## Replication factor C subunit 5 (I79_001208) in Cricetulus griseus

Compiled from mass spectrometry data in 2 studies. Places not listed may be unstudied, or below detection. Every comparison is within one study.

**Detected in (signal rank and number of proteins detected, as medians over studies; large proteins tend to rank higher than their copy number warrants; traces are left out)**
CHO-K1GS cells  no. 1800 of 4700 (1 study)
CHO-K1 cells  no. 2000 of 5000 (2 studies, 1400 to 2500)

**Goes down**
stationary phase (168 h) vs exponential growth phase (96 h) [non-antibody-producing CHO-K1GS cells grown in shake-flask culture]: 1.7× (n=4)